Title: nhp-1 (Non-histone chromosomal protein 6), Neurospora crassa [Q7S045]

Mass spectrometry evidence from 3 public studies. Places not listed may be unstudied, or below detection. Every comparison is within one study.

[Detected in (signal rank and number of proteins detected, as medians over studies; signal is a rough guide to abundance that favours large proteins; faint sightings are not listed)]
- conidia  no. 1100 of 3600 (1 study)
- cultured cells  no. 1100 of 3200 (2 studies, 750 to 1400)
- mycelium  no. 1400 of 3600 (1 study)